Title: PP_5164 – Penicillin amidase family protein, Pseudomonas putida [Q88CL6]

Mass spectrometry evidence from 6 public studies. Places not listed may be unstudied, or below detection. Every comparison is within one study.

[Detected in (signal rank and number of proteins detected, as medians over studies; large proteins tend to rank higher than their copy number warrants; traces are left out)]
* cultured cells — rank 1400 of 2200 (5 studies, 1300 to 2600)

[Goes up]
* Pseudomonas putida KT2440 strain HGL0640 cultured in M9 glucose medium; isoprenol vs no isoprenol: quantified only in 0640 isoprenol (n=3)
* Pseudomonas putida KT2440 engineered strain 2595; 24 h vs 8 h in tubes: 2.3× (n=3)